== Uncharacterized protein, isoform B (Dmel\CG10600), Drosophila melanogaster ==

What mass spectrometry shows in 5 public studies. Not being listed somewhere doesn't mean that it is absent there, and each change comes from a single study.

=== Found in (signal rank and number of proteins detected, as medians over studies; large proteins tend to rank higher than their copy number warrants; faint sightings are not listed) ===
- testis: no. 3500 of 5700 (1 study)
- prepupa: no. 4000 of 6900 (1 study)

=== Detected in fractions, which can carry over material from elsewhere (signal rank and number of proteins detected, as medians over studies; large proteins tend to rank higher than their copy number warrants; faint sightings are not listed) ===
- Kc167 cells, nucleus: no. 1100 of 3600 (1 study)

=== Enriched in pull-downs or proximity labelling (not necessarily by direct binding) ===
- anti-RPII215 IP from UV-irradiated cells vs control IgG IP — immunoprecipitates from Drosophila melanogaster S2 cells — 8.2× (n=6)
- hangover-GFP anti-GFP IP vs untagged control anti-GFP IP — nuclear extracts of Drosophila S2 cells — 3.6× (n=3)